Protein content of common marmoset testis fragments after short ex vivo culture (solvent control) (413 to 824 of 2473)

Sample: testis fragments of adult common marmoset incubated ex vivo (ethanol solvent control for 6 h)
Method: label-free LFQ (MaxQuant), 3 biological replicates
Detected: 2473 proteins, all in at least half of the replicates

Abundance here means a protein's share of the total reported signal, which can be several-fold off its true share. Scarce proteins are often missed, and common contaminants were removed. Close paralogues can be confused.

Gene name	Protein id	Description	Abundance (ppm)	Found in
CNPY2	F7H125	Canopy FGF signaling regulator 2	400	3/3
LOC118155393	F7IBT5	40S ribosomal protein S6	400	3/3
RARS1	A0A8I3WXP7	Arginine--tRNA ligase, cytoplasmic	400	3/3
HINT1	A0A2R8M646	Adenosine 5-monophosphoramidase HINT1	400	3/3
PAFAH1B1	F7I3S2	Platelet-activating factor acetylhydrolase IB subunit alpha	400	3/3
TPT1	F7GC12	Translationally-controlled tumor protein	400	3/3
ECHS1	U3BLA7	Enoyl-CoA hydratase, mitochondrial	400	3/3
GSTT1	U3ED76	Glutathione S-transferase theta-1	400	3/3
QDPR	F7HUP9	Quinoid dihydropteridine reductase	390	3/3
ATP6V1A	A0A8J8XGP7	H(+)-transporting two-sector ATPase	390	3/3
FLNB	U3DG44	Filamin-B isoform 4	390	3/3
SEPTIN9	F7HJ38	Septin 9	390	3/3
A0A8I3WMJ4	A0A8I3WMJ4	60S ribosomal protein L7a	390	3/3
TPP1	A0A5F4WDU7	Tripeptidyl-peptidase 1	390	3/3
RPS14	A0A8J8YPD1	40S ribosomal protein S14	390	3/3
ILF2	F6SK38	Interleukin enhancer-binding factor 2 isoform 1	390	3/3
ALDH3A2	U3DY80	Aldehyde dehydrogenase	390	3/3
SRSF7	F6VRH4	Serine and arginine rich splicing factor 7	390	3/3
FKBP5	U3D5N6	peptidylprolyl isomerase	390	3/3
RAB7A	U3DP52	Ras-related protein Rab-7a	380	3/3
LMAN2	F6PM88	Lectin, mannose binding 2	380	3/3
SET	A0A2R8M4D1	Protein SET	380	3/3
ETFB	U3FI54	Electron transfer flavoprotein subunit beta	380	3/3
SEPTIN14	F7HEZ6	Septin	380	3/3
SNRPD2	U3E603	Small nuclear ribonucleoprotein Sm D2	380	3/3
SRRM2	F6Q093	Serine/arginine repetitive matrix 2	380	3/3
SNRNP200	U3BT64	U5 small nuclear ribonucleoprotein 200 kDa helicase	380	3/3
MYDGF	A0A2R8M4M8	Myeloid derived growth factor	380	3/3
PRKAR1A	U3F3H5	cAMP-dependent protein kinase type I-alpha regulatory subunit	380	3/3
LOC103794402	F6PQP1	40S ribosomal protein S4	380	3/3
RPL8	F7GNR1	Large ribosomal subunit protein uL2	380	3/3
AP2A1	U3F4B7	AP-2 complex subunit alpha	380	3/3
NUP93	U3ERA3	Nuclear pore complex protein Nup93	370	3/3
TEX11	F7DW31	Protein ZIP4 homolog	370	3/3
VAPB	U3EVL0	VAMP associated protein B and C	370	3/3
YARS1	F6ZN82	Tyrosine--tRNA ligase	370	3/3
HNRNPR	U3FR96	Heterogeneous nuclear ribonucleoprotein R isoform 2	370	3/3
HUWE1	A0A5F4VWW1	HECT-type E3 ubiquitin transferase	370	3/3
C1QBP	U3EM42	Complement component 1 Q subcomponent-binding protein, mitochondrial	370	3/3
PRDX2	U3BQQ2	Peroxiredoxin-2	370	3/3
CMAS	U3EIZ5	N-acylneuraminate cytidylyltransferase	370	3/3
NAP1L1	F7I7C8	Nucleosome assembly protein 1 like 1	370	3/3
COX5B	U3D3R8	Cytochrome c oxidase subunit 5B, mitochondrial	370	3/3
NUTF2	F7IRG6	Nuclear transport factor 2	370	3/3
MCCC2	U3E8F4	methylcrotonoyl-CoA carboxylase	360	3/3
PDIA5	F7IT70	protein disulfide-isomerase	360	3/3
CACYBP	U3B8Y1	Calcyclin-binding protein	360	3/3
PSMD1	U3ENA8	26S proteasome non-ATPase regulatory subunit 1	360	3/3
NSFL1C	U3CGN9	NSFL1 cofactor p47	360	3/3
PSMA6	U3DF73	Proteasome subunit alpha type	350	3/3
PBXIP1	A0A8I3W8C8	PBX homeobox interacting protein 1	350	3/3
HP1BP3	U3F5S6	Heterochromatin protein 1-binding protein 3	350	3/3
DPYSL2	U3DL21	Dihydropyrimidinase-related protein 2	350	3/3
PRPF19	U3EI55	Pre-mRNA-processing factor 19	350	3/3
GYG1	U3EEK3	glycogenin glucosyltransferase	350	3/3
SLC27A3	F7G6N6	long-chain-fatty-acid--CoA ligase	350	3/3
SEPTIN7	F7IPU5	Septin	350	3/3
DARS1	F6ZUR7	Aspartate--tRNA ligase, cytoplasmic	350	3/3
PSMA1	F7GW13	Proteasome subunit alpha type	340	3/3
NPC2	F7HX33	NPC intracellular cholesterol transporter 2	340	3/3
ERP44	F7H0K4	Endoplasmic reticulum protein 44	340	3/3
PSMC3	U3E6L1	26S protease regulatory subunit 6A	340	3/3
RPS11	F7EY42	Small ribosomal subunit protein uS17	340	3/3
H2AFY	U3CEC7	Core histone macro-H2A	340	3/3
PSMA4	U3EX30	Proteasome subunit alpha type	340	3/3
EIF3B	F7IGF2	Eukaryotic translation initiation factor 3 subunit B	340	3/3
TMED10	U3ED30	Transmembrane emp24 domain-containing protein 10	340	3/3
PSMC4	U3CPR7	26S proteasome regulatory subunit 6B	330	3/3
PTRF	F6U9J5	Caveolae associated protein 1	330	3/3
PSMA5	F7C3R5	Proteasome subunit alpha type	330	3/3
FXR1	F7D653	RNA-binding protein FXR1	330	3/3
WARS1	A0A8J8YCI7	Tryptophan--tRNA ligase, cytoplasmic	330	3/3
SF3B3	F7F1S5	Splicing factor 3B subunit 3	330	3/3
BSG	F7D5X5	Basigin (Ok blood group)	330	3/3
CALU	A0A8I3WDK9	Calumenin	330	3/3
PSMC2	U3CFZ1	26S proteasome regulatory subunit 7	330	3/3
VPS35	F7H0E8	Vacuolar protein sorting-associated protein 35	330	3/3
BGN	F6SL47	Biglycan	330	3/3
PCMT1	U3D486	Protein-L-isoaspartate O-methyltransferase	330	3/3
HIST1H2BD	U3FTV6	Histone H2B	330	3/3
TSNAX	F6TPC4	Translin-associated protein X	330	3/3
COPS4	U3FN66	COP9 signalosome complex subunit 4	330	3/3
SAFB2	U3DJ99	Scaffold attachment factor B2	330	3/3
LDHAL6B	A0A5F4W344	L-lactate dehydrogenase	330	3/3
EEF1B2	F7GY27	Elongation factor 1-beta	320	3/3
GAMT	U3D5X2	Guanidinoacetate N-methyltransferase	320	3/3
BANF1	U3DBV0	Barrier-to-autointegration factor	320	3/3
DNAJA1	F7I6Q8	DnaJ homolog subfamily A member 1	320	3/3
U2AF2	U3D8Q2	Splicing factor U2AF subunit	320	3/3
TBCA	A0A8J8XCP5	Tubulin-specific chaperone A	320	3/3
PGRMC1	U3FG63	Membrane-associated progesterone receptor component 1	320	3/3
SUCLG1	U3EWS7	Succinate--CoA ligase	320	3/3
OPA1	U3EDV5	Dynamin-like 120 kDa protein, mitochondrial	320	3/3
KARS	U3D440	Lysine--tRNA ligase	320	3/3
DNAJB11	F7HUX5	DnaJ homolog subfamily B member 11	320	3/3
TTR	H1AAP6	Transthyretin	320	3/3
CRELD1	U3CMD9	protein disulfide-isomerase	320	3/3
PSMC5	F7E548	26S proteasome regulatory subunit 8	320	3/3
TAF15	F7GUE5	TATA-box binding protein associated factor 15	310	3/3
PTPA	F6VY34	Serine/threonine-protein phosphatase 2A activator	310	3/3
ATP5F1C	F7I4L8	ATP synthase subunit gamma	310	3/3
RPL23A	F7EJ37	Large ribosomal subunit protein uL23 N-terminal domain-containing protein	310	3/3
PRPF8	F7H9Y0	Pre-mRNA processing factor 8	310	3/3
PSPC1	F7I3U8	Paraspeckle component 1	310	3/3
LAMB1	A0A5K1VIB5	Laminin subunit beta 1	310	3/3
FATE1	F6TST4	Fetal and adult testis expressed 1	310	3/3
ACSS1	A0A8I3WGP5	Propionate--CoA ligase	310	3/3
KIAA1967	U3CR60	Cell cycle and apoptosis regulator 2	310	3/3
ME1	F7H233	Malic enzyme	310	3/3
ATP5PB	F7GCT3	ATP synthase subunit b	310	3/3
A0A5F4WCD4	A0A5F4WCD4	Histidine kinase/HSP90-like ATPase domain-containing protein	310	3/3
EIF4A2	F7FN81	ATP-dependent RNA helicase	310	3/3
PPP1R2	F6ZFQ3	Protein phosphatase inhibitor 2	310	3/3
CKAP5	F6XZ33	Cytoskeleton associated protein 5	310	3/3
COII	E1CJB2	Cytochrome c oxidase subunit 2	310	3/3
UBE2L5	A0A8I3W394	E2 ubiquitin-conjugating enzyme	310	3/3
KHDRBS1	U3DMI6	KH domain-containing, RNA-binding, signal transduction-associated protein 1 isoform 1	310	3/3
A0A8I3WYZ8	A0A8I3WYZ8	Ig-like domain-containing protein	310	3/3
ABHD12	F6R0G7	Lysophosphatidylserine lipase ABHD12	310	3/3
RPLP1	U3EY83	Large ribosomal subunit protein P1	310	3/3
PDILT	F7HLC3	Protein disulfide isomerase like, testis expressed	310	3/3
LOC100405332	F6UCC7	Dynein light chain	300	3/3
SUGT1	F7HBD7	Protein SGT1 homolog	300	3/3
SERPINC1	F6XBM4	Antithrombin-III	300	3/3
GMPS	F7AF51	GMP synthase (glutamine-hydrolyzing)	300	3/3
MANF	F7AC27	Mesencephalic astrocyte derived neurotrophic factor	300	3/3
SRRT	U3DVZ9	Arsenite-resistance protein 2	300	3/3
OTUB1	F6QN11	Ubiquitin thioesterase	300	3/3
LOC108587750	A0A5F4W3Z7	Serpin B6	300	3/3
EIF4A3	U3CBY4	Eukaryotic initiation factor 4A-III	300	3/3
VARS1	F6V924	Valine--tRNA ligase	300	3/3
NPEPPS	F7I1Z7	Aminopeptidase	300	3/3
KLC2	U3EXJ7	Kinesin light chain	300	3/3
TNPO1	A0A8I3W0F3	Transportin 1	300	3/3
GNAI2	U3EGH7	Guanine nucleotide-binding protein G(i) subunit alpha-2	300	3/3
PFKL	F7HBT1	ATP-dependent 6-phosphofructokinase	290	3/3
CAPZA1	A0A2R8MC54	F-actin-capping protein subunit alpha	290	3/3
ATP1B1	F6THS7	Sodium/potassium-transporting ATPase subunit beta	290	3/3
PGK2	F7FGX4	Phosphoglycerate kinase	290	3/3
SLC3A2	F7IMN0	Solute carrier family 3 member 2	290	3/3
ATP6V1B2	F6ZL40	Vacuolar proton pump subunit B	290	3/3
SUCLG2	U3EK93	Succinate--CoA ligase	290	3/3
RBMX	U3FUC8	RNA-binding motif protein, X chromosome	290	3/3
ARHGAP1	U3FV86	Rho GTPase-activating protein 1	290	3/3
ELAVL1	U3FTW1	ELAV-like protein	290	3/3
EFEMP1	F7HR98	EGF-containing fibulin-like extracellular matrix protein 1	290	3/3
RAB6A	U3FBI9	RAB6A, member RAS oncogene family	290	3/3
SMC3	U3DCF6	Structural maintenance of chromosomes protein	290	3/3
SLC27A1	U3CZG6	long-chain-fatty-acid--CoA ligase	290	3/3
LMAN1	F7ED66	Protein ERGIC-53	290	3/3
DDX6	F7A1X2	RNA helicase	290	3/3
GLUD1	U3C0I9	Glutamate dehydrogenase 1, mitochondrial	290	3/3
CYP11A1	U3EDR8	Cholesterol side-chain cleavage enzyme, mitochondrial	290	3/3
UBA2	U3DJ64	SUMO-activating enzyme subunit 2	290	3/3
DDX3X	U3F245	RNA helicase	290	3/3
GPD1	U3D420	Glycerol-3-phosphate dehydrogenase	290	3/3
ACRBP	F7ISW5	Acrosin-binding protein	290	3/3
RCN2	F7GK69	Reticulocalbin-2 isoform a	280	3/3
GLUL	F7I5X3	Glutamine synthetase	280	3/3
WFS1	U3EVL1	Wolframin	280	3/3
TBCB	F7IEI4	Tubulin-folding cofactor B	280	3/3
HNRNPH1	F7AFN0	RRM domain-containing protein	280	3/3
PAFAH1B2	B0KWR3	1-alkyl-2-acetylglycerophosphocholine esterase	280	3/3
SF3B2	U3D399	Splicing factor 3B subunit 2	280	3/3
HACD3	F7HIV9	Very-long-chain (3R)-3-hydroxyacyl-CoA dehydratase	280	3/3
TRMT1L	U3DC94	TRMT1-like protein	280	3/3
UPF1	U3D5B6	Regulator of nonsense transcripts 1	280	3/3
IDH3A	A0A8I3WB82	Isocitrate dehydrogenase	280	3/3
RHOA	F6RB87	Transforming protein RhoA	280	3/3
NSF	U3CRA9	Vesicle-fusing ATPase	280	3/3
PSMA7	U3AXR7	Proteasome subunit alpha type	280	3/3
SERPINA1	U3FMP8	Alpha-1-antitrypsin	280	3/3
DLST	U3FHE9	Dihydrolipoyllysine-residue succinyltransferase component of 2-oxoglutarate dehydrogenase complex, mitochondrial	280	3/3
FAF2	U3DAB6	FAS-associated factor 2	280	3/3
PRKAR2A	F7IC21	cAMP-dependent protein kinase type II-alpha regulatory subunit	270	3/3
NT5E	F7C6N5	5-nucleotidase	270	3/3
AGRN	F7G810	Agrin	270	3/3
ACTR2	F7EI23	Actin-related protein 2	270	3/3
ADSL	A0A2R8M7G5	Adenylosuccinate lyase	270	3/3
RPS20	U3ECY8	Small ribosomal subunit protein uS10	270	3/3
PSMD14	F6V9Z0	26S proteasome non-ATPase regulatory subunit 14	270	3/3
PTGR1	U3EGV9	Prostaglandin reductase 1	270	3/3
CSRP1	F6QGW2	Cysteine and glycine-rich protein 1	270	3/3
VDAC1	U3BG37	Voltage-dependent anion-selective channel protein 1	270	3/3
TCEAL5	A0A5F4W2W3	Transcription elongation factor A like 5	270	3/3
TDRKH	B0KWD5	Tudor and KH domain containing	270	3/3
VAT1	F7F7U5	Vesicle amine transport 1	270	3/3
CTSB	U3DMM1	Cathepsin B	270	3/3
PSMD11	F7HPV3	26S proteasome non-ATPase regulatory subunit 11	270	3/3
APRT	U3CZ73	Adenine phosphoribosyltransferase	270	3/3
ABHD10	U3CMB7	Palmitoyl-protein thioesterase ABHD10, mitochondrial	270	3/3
SARS	U3DNS0	serine--tRNA ligase	270	3/3
HDHD5	F7I0N7	Haloacid dehalogenase like hydrolase domain containing 5	270	3/3
COPB2	A0A5F4W3Y2	Coatomer subunit beta	270	3/3
SAE1	F6QHC3	SUMO-activating enzyme subunit 1 isoform a	270	3/3
ALYREF	U3F3Z1	THO complex subunit 4	270	3/3
API5	A0A5K1VKE6	Apoptosis inhibitor 5 isoform b	260	3/3
EFTUD2	F7I888	116 kDa U5 small nuclear ribonucleoprotein component	260	3/3
TOMM70A	U3AT82	Mitochondrial import receptor subunit TOM70	260	3/3
SKP1	U3CKA4	S-phase kinase-associated protein 1	260	3/3
C14orf166	U3DVX0	RNA transcription, translation and transport factor protein	260	3/3
EIF3A	F7F9K3	Eukaryotic translation initiation factor 3 subunit A	260	3/3
GLB1	F7E3K2	Beta-galactosidase	260	3/3
GLRX3	F7IL22	Thioredoxin domain-containing protein	260	3/3
STRAP	A0A8I3WKM1	Serine-threonine kinase receptor-associated protein	260	3/3
ALDOC	U3C6E2	Fructose-bisphosphate aldolase	260	3/3
RBM14	U3B560	RNA binding motif protein 14	260	3/3
TECR	F7IHS7	very-long-chain enoyl-CoA reductase	260	3/3
CPT2	U3CZ86	Carnitine O-palmitoyltransferase 2, mitochondrial	260	3/3
RAB2A	U3DNU0	Ras-related protein Rab-2A	260	3/3
MSN	U3CE23	Moesin	260	3/3
EHD2	U3BV70	EH domain containing 2	260	3/3
A0A2R8MWZ9	A0A2R8MWZ9	Small ribosomal subunit protein uS5	260	3/3
ATP2B4	A0A8I3WUW2	Calcium-transporting ATPase	250	3/3
PSMD13	U3C564	26S proteasome non-ATPase regulatory subunit 13	250	3/3
FABP3	F7DNE1	Fatty acid-binding protein, heart	250	3/3
HIBCH	U3C1G0	3-hydroxyisobutyryl-CoA hydrolase	250	3/3
SCP2	U3ATI5	Sterol carrier protein 2	250	3/3
SRSF6	U3FJE8	Serine/arginine-rich splicing factor 6	250	3/3
SLK	F6ZBG9	non-specific serine/threonine protein kinase	250	3/3
TRAP1	A0A2R8PE39	TNF receptor associated protein 1	250	3/3
FGG	A0A5K1U0P4	Fibrinogen gamma chain isoform gamma-A	250	3/3
FKBP4	U3F7U9	peptidylprolyl isomerase	250	3/3
PGP	F7GP32	Glycerol-3-phosphate phosphatase	250	3/3
UBE2I	A0A2R8PFF1	Ubiquitin conjugating enzyme E2 I	250	3/3
LOC100405643	F6RXN0	Large ribosomal subunit protein uL11	250	3/3
AKAP3	A0A8I3WMT8	A-kinase anchoring protein 3	250	3/3
LOC108591869	F6Q3N9	Large ribosomal subunit protein uL22	250	3/3
CLTB	F7ID77	Clathrin light chain	250	3/3
DCTN1	F7H147	Dynactin subunit 1	250	3/3
APMAP	U3EAR6	Adipocyte plasma membrane-associated protein	250	3/3
HAGH	Q28333	Hydroxyacylglutathione hydrolase, mitochondrial	250	3/3
TRNT1	U3EM02	CCA tRNA nucleotidyltransferase 1, mitochondrial	250	3/3
HP	U3D531	Haptoglobin	250	3/3
ASNA1	U3AZU1	ATPase ASNA1	250	3/3
MTCH2	F6VE72	Mitochondrial carrier 2	250	3/3
EFCAB7	F7FPL5	Phosphoglucomutase-1	250	3/3
LOC100410823	F6XC43	Ribosomal protein	250	3/3
GOT1	F7GSG3	Aspartate aminotransferase	250	3/3
COPA	U3FL12	Coatomer subunit alpha	240	3/3
RPL4	F6VWQ9	Large ribosomal subunit protein uL4	240	3/3
OAT	U3FT89	Ornithine aminotransferase	240	3/3
FUBP1	A0A8I4A4M9	Far upstream element binding protein 1	240	3/3
WDR62	U3CQ64	WD repeat-containing protein 62 isoform 2	240	3/3
AARS	U3C7R0	Alanine--tRNA ligase	240	3/3
ATOX1	U3D7P2	Copper transport protein ATOX1	240	3/3
TOR1AIP1	A0A2R8NDZ2	Torsin-1A-interacting protein 1	240	3/3
ATP6AP1	B0KWX0	Rab GDP dissociation inhibitor alpha	240	3/3
C21orf33	U3FAA4	ES1 protein homolog, mitochondrial isoform Ia	240	3/3
A0A8I4A0V8	A0A8I4A0V8	Large ribosomal subunit protein eL22	240	3/3
RPS18	F7I089	Small ribosomal subunit protein uS13	240	3/3
ALAD	U3BW72	Delta-aminolevulinic acid dehydratase	240	3/3
DBNL	U3D9S7	Drebrin-like protein isoform b	240	3/3
DHDH	F7FPG8	Trans-1,2-dihydrobenzene-1,2-diol dehydrogenase	240	3/3
S100A10	F7FGI3	Protein S100-A10	240	3/3
STOML2	F6XCA9	Stomatin like 2	240	3/3
CTNNA1	U3ECM5	Catenin alpha-1	240	3/3
SRI	A0A2R8N1I5	Sorcin	240	3/3
HNRNPUL1	F7BZ79	Heterogeneous nuclear ribonucleoprotein U like 1	240	3/3
RPS3	F6V436	Small ribosomal subunit protein uS3	240	3/3
HGS	A0A5K1U3I8	Hepatocyte growth factor-regulated tyrosine kinase substrate	240	3/3
PSMB6	F6ZUS5	Proteasome subunit beta	240	3/3
DNAJC7	A0A2R8MKW2	DnaJ homolog subfamily C member 7 isoform 1	230	3/3
GART	U3D8Q1	Trifunctional purine biosynthetic protein adenosine-3	230	3/3
UBE2V2	F6UWU7	Ubiquitin-conjugating enzyme E2 variant 2	230	3/3
LOC100390127	F7DXQ1	Cytochrome c oxidase subunit	230	3/3
TPM4	U3EAY2	Tropomyosin alpha-4 chain	230	3/3
LAP3	U3F7A7	Cytosol aminopeptidase	230	3/3
RBBP9	U3ERD8	Putative hydrolase RBBP9	230	3/3
APOA1	F7HUS6	Apolipoprotein A-I	230	3/3
PPP2CA	U3DKU0	Serine/threonine-protein phosphatase	230	3/3
SF3B1	F6R058	Splicing factor 3b subunit 1	230	3/3
GLO1	U3CM58	Lactoylglutathione lyase	230	3/3
AK2	U3DKZ4	Adenylate kinase 2, mitochondrial	230	3/3
CENPV	U3DG08	Centromere protein V	230	3/3
UQCRB	F7HQH0	Cytochrome b-c1 complex subunit 7	230	3/3
ANXA11	U3EZQ5	Annexin	230	3/3
LOC100402042	F6WM23	AAA+ ATPase domain-containing protein	230	3/3
FGB	F7FU68	Fibrinogen beta chain	230	3/3
NPC1	U3FMJ3	Niemann-Pick C1 protein	230	3/3
GMPR	U3FFQ5	GMP reductase	230	3/3
SUB1	F7I1C7	Activated RNA polymerase II transcriptional coactivator p15	230	3/3
TXNDC5	U3FIT9	protein disulfide-isomerase	230	3/3
STOM	U3ER07	Erythrocyte band 7 integral membrane protein isoform a	230	3/3
PAFAH1B3	F7H805	1-alkyl-2-acetylglycerophosphocholine esterase	230	3/3
A0A8I3VY51	A0A8I3VY51	Major facilitator superfamily (MFS) profile domain-containing protein	230	3/3
USP7	U3F933	Ubiquitin carboxyl-terminal hydrolase 7	230	3/3
RPL30	F6WQV8	Large ribosomal subunit protein eL30	220	3/3
RPL27A	U3FQ53	Large ribosomal subunit protein uL15	220	3/3
TARDBP	F7CL81	TAR DNA-binding protein 43	220	3/3
CTTN	U3E715	Src substrate cortactin isoform b	220	3/3
A0A8I3WUY2	A0A8I3WUY2	Cytosolic fatty-acid binding proteins domain-containing protein	220	3/3
APOH	F7H2U9	Beta-2-glycoprotein 1	220	3/3
RRBP1	F7IB69	Ribosome binding protein 1	220	3/3
ATAD1	U3FN99	Outer mitochondrial transmembrane helix translocase	220	3/3
SSB	A0A8I3WE75	Small RNA binding exonuclease protection factor La	220	3/3
GSPT1	A0A2R8MPS4	Tr-type G domain-containing protein	220	3/3
AIMP1	F7IRQ8	Aminoacyl tRNA synthetase complex interacting multifunctional protein 1	220	3/3
LAMA2	F7ERU6	Laminin subunit alpha 2	220	3/3
RANBP2	A0A2R8MR79	RAN binding protein 2	220	3/3
MIF	H9KWP1	Macrophage migration inhibitory factor	220	2/3
RPL11	U3EM31	Large ribosomal subunit protein uL5	220	3/3
PSMB5	U3E9W1	Proteasome subunit beta	220	3/3
TSN	U3EQR6	Translin	220	3/3
SNRPD1	A0A5F4VTV3	Small nuclear ribonucleoprotein Sm D1	220	3/3
RAD23B	U3E4U5	UV excision repair protein RAD23	220	3/3
RBM12	B0KWM4	RNA binding motif protein 12 (Predicted)	220	3/3
MTPN	F7HNN3	Myotrophin	220	3/3
SNRPD3	F7HY39	Small nuclear ribonucleoprotein Sm D3	220	3/3
CAPZA2	Q2QLG4	F-actin-capping protein subunit alpha-2	220	3/3
PAPSS2	F7FL78	3-phosphoadenosine 5-phosphosulfate synthase 2	220	3/3
EIF2S1	F7ANJ2	Eukaryotic translation initiation factor 2 subunit 1	220	3/3
SNRNP70	U3DSB3	U1 small nuclear ribonucleoprotein 70 kDa	220	3/3
USO1	A0A5F4VZH7	General vesicular transport factor p115	220	3/3
CIRBP	U3C6T4	Cold-inducible RNA-binding protein	220	3/3
NDUFAB1	U3AQ14	Acyl carrier protein	210	3/3
RAC1	U3C7X7	Ras-related C3 botulinum toxin substrate 1	210	3/3
HRC	A0A8I4A3W8	Histidine rich calcium binding protein	210	3/3
LOC100413757	F7DXF3	Small ribosomal subunit protein eS19	210	3/3
NUP54	F7HZN6	Nucleoporin 54	210	3/3
FSCN1	U3EU72	Fascin	210	3/3
ESD	U3DYQ8	S-formylglutathione hydrolase	210	3/3
FAM213A	U3FMC1	Peroxiredoxin-like 2A	210	3/3
USP14	U3DHC9	Ubiquitin carboxyl-terminal hydrolase	210	3/3
PAICS	U3EPB2	Multifunctional protein ADE2 isoform 2	210	3/3
LOC100406997	F7IHC5	Actin-related protein 2/3 complex subunit 3	210	3/3
OXCT2	U3DTU9	Succinyl-CoA:3-ketoacid-coenzyme A transferase	210	3/3
CUL4B	U3DJF4	Cullin-4B isoform 2	210	3/3
PSMB4	B0KWC6	Proteasome subunit beta	210	3/3
RPL14	F6PLX7	Large ribosomal subunit protein eL14	210	3/3
EIF4G1	U3EIK3	Eukaryotic translation initiation factor 4 gamma 1 isoform 5	210	3/3
IDH2	F7IEU5	Isocitrate dehydrogenase	210	3/3
EWSR1	F6W2M2	EWS RNA binding protein 1	210	3/3
DDT	F7IA32	D-dopachrome decarboxylase	210	3/3
ITPR3	U3BS75	Inositol 1,4,5-trisphosphate receptor	210	3/3
LOC118144155	A0A8I4A097	Large ribosomal subunit protein uL30	210	3/3
RPS7	F6Y6J2	40S ribosomal protein S7	210	3/3
TST	U3EY86	Sulfurtransferase	210	3/3
ARL3	F6SUZ3	ADP-ribosylation factor-like protein 3	210	3/3
RPS27	B0VXF6	40S ribosomal protein S27	210	3/3
RPL23	A0A2R8PA32	Large ribosomal subunit protein uL14	210	3/3
RAB10	F7GPY7	Ras-related protein Rab-10	210	3/3
SEC23A	A0A8I3WPA7	Protein transport protein SEC23	210	3/3
LOC100400416	A0A5F4VY93	3-beta hydroxysteroid dehydrogenase/isomerase domain-containing protein	210	3/3
PDCD6	U3CNQ7	Programmed cell death 6	210	3/3
UCHL3	U3FD52	Ubiquitin carboxyl-terminal hydrolase	210	3/3
PSMD6	U3CWZ7	26S proteasome non-ATPase regulatory subunit 6	210	3/3
APPL2	U3FJQ3	DCC-interacting protein 13-beta isoform 1	210	3/3
FTHL17	F7IIS6	Ferritin	210	3/3
ACADS	U3FR70	short-chain acyl-CoA dehydrogenase	210	3/3
NOP56	A0A5F4VT12	Nucleolar protein 56	210	3/3
CSNK2B	U3EDX7	Casein kinase II subunit beta	210	3/3
H2BC1	F7FGM2	Histone H2B	210	3/3
PAK2	F7ASR5	non-specific serine/threonine protein kinase	210	3/3
ACTR1A	F6QFY6	Alpha-centractin	210	3/3
MTARC2	A0A8I3WVQ7	Mitochondrial amidoxime reducing component 1	210	3/3
CYC1	F7HJT0	Cytochrome c1, heme protein, mitochondrial	210	3/3
ITGB1	U3BF89	Integrin beta	210	3/3
GARS	U3CVY6	Glycine--tRNA ligase	210	3/3
ASB9	F6S5G6	Ankyrin repeat and SOCS box containing 9	210	3/3
ANXA1	F7IL52	Annexin	200	3/3
TPP2	U3F429	Tripeptidyl-peptidase 2	200	3/3
XPO7	A0A5K1VUN1	Exportin-7	200	3/3
SRSF2	U3CTR6	Serine/arginine-rich splicing factor 2	200	3/3
PTBP2	U3E685	Polypyrimidine tract-binding protein 2	200	3/3
NUMA1	U3FU93	Nuclear mitotic apparatus protein 1	200	3/3
GNB2	U3F085	Guanine nucleotide-binding protein G(I)/G(S)/G(T) subunit beta-2	200	3/3
NUCB2	F7IH71	Nucleobindin-2	200	3/3
DNM2	U3FDT9	dynamin GTPase	200	3/3
FUS	U3FJW0	RNA-binding protein FUS isoform 1	200	3/3
ATP5PF	A0A2R8PKJ8	ATP synthase-coupling factor 6, mitochondrial	200	3/3
PSMD4	B0KWB9	26S proteasome non-ATPase regulatory subunit 4	200	3/3
PSMD3	U3FLZ2	26S proteasome non-ATPase regulatory subunit 3	200	3/3
EIF4H	U3BSU7	Eukaryotic translation initiation factor 4H	200	3/3
BUB3	F7BW31	Mitotic checkpoint protein BUB3	200	3/3
SUCLA2	U3BKC5	Succinate--CoA ligase	200	3/3
NNT	A0A8I3WD08	proton-translocating NAD(P)(+) transhydrogenase	200	3/3
CGN	B0KWC9	Cingulin	200	3/3
ARF4	F6XY54	ADP-ribosylation factor	200	3/3
CUL3	F7GYK0	Cullin-3 isoform 1	200	3/3
RPL18	A0A2R8MDU8	Ribosomal protein L18	200	3/3
PEA15	F7ICU5	Astrocytic phosphoprotein PEA-15	200	3/3
LETM1	U3DJ70	Mitochondrial proton/calcium exchanger protein	200	3/3
LOC118152862	A0A8I3WT30	Large ribosomal subunit protein eL21	190	3/3
ERO1A	A0A8I3W0A5	ERO1-like protein alpha	190	3/3
NDUFV1	A0A8I3WAK6	NADH dehydrogenase [ubiquinone] flavoprotein 1, mitochondrial	190	3/3
SDHB	F7IQK8	Succinate dehydrogenase [ubiquinone] iron-sulfur subunit, mitochondrial	190	3/3
LOC100409243	F7I4I9	SAP domain-containing ribonucleoprotein	190	3/3
APOE	U3FTG7	Apolipoprotein E	190	3/3
USP15	F7FM26	Ubiquitin carboxyl-terminal hydrolase	190	3/3
SLC44A2	U3E9M7	Choline transporter-like protein	190	3/3
RAB14	F7BFK7	Ras-related protein Rab-14	190	3/3
AKR1A1	F6XZD5	Aldo-keto reductase family 1 member A1	190	3/3
SRSF9	U3BL02	Serine/arginine-rich splicing factor 9	190	3/3
EPB41L3	F7HVL4	FERM domain-containing protein	190	3/3
RAE1	U3DVX2	Rae1 protein homolog	190	3/3
PIN1	U3DP80	Peptidyl-prolyl cis-trans isomerase	190	3/3
RBM3	U3EBH3	Putative RNA-binding protein 3	190	3/3
SBSPON	U3BET2	Somatomedin-B and thrombospondin type-1 domain-containing protein	190	3/3
ZYX	U3C1T7	Zyxin	190	3/3
ARPC1B	U3DX24	Actin-related protein 2/3 complex subunit	190	3/3
TLN2	U3DN09	Talin-2	190	3/3
FIS1	F6UJN3	Mitochondrial fission 1 protein	190	3/3
CARS	U3F230	Cysteine--tRNA ligase, cytoplasmic	190	3/3
LOC100387460	F7I5N8	protein-synthesizing GTPase	190	3/3
ACIN1	F7F2S5	Apoptotic chromatin condensation inducer 1	190	3/3
P4HA1	F7AWP3	Prolyl 4-hydroxylase subunit alpha-1	190	3/3
SLC25A22	U3EZP8	Mitochondrial glutamate carrier 1	190	3/3
MTHFD1	U3FKL3	C-1-tetrahydrofolate synthase, cytoplasmic	190	3/3
PNP	A0A8I4A4C1	Purine nucleoside phosphorylase	190	3/3
UGP2	A0A8I3WGE3	UTP--glucose-1-phosphate uridylyltransferase	190	3/3
PUF60	U3FHM6	Poly(U)-binding-splicing factor PUF60	190	3/3